FREM1 – FRAS1-related extracellular matrix protein 1, Homo sapiens [Q5H8C1]

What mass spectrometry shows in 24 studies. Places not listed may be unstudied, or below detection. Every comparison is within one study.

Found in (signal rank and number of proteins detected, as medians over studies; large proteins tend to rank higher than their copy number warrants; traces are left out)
- iPSC-derived cardioids | no. 380 of 4600 (1 study)
- lentoid bodies | no. 1500 of 8700 (1 study)
- midbrain organoids | no. 1500 of 6300 (1 study)
- choroid plexus organoids | no. 2000 of 6300 (1 study)
- kidney tubulointerstitium | no. 2100 of 6800 (1 study)
- amniotic fluid | no. 1200 of 1800 (1 study)
- kidney | no. 2600 of 5400 (2 studies, 2600 to 2700)
- kidney organoids | no. 2300 of 3500 (1 study)
- thoracic aorta | no. 3200 of 6800 (1 study)
- cardiac organoids | no. 2900 of 5100 (2 studies, 2400 to 3300)
- cerebral organoids | no. 3600 of 6800 (2 studies, 2300 to 4800)
- iPSC-derived midbrain progenitor cells | no. 3600 of 6700 (1 study)
- MD55A3 cells | no. 3900 of 7700 (1 study)
- HepG2 cells | no. 4300 of 8200 (5 studies, 820 to 5600)

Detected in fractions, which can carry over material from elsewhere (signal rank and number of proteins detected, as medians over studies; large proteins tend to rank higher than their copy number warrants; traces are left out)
- kidney organoids, extracellular matrix | no. 510 of 3500 (1 study)

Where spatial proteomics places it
- cytosol (UniProt gives secreted and extracellular space) | NCI-H2009 cells

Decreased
- about 26 weeks vs about 20 weeks of gestation — albumin-depleted amniotic fluid from pregnant women — 2.2x (n=7)
- PRMT6 knockout vs none, both in JMJD5 knockout cells — human HepG2 cells — 1.8x (n=3)

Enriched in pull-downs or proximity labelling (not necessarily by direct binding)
- NS2A BioID vs negative control — BioID proximity-labelled proteins from human T-REx HEK293 cells — 6.3x (n=3)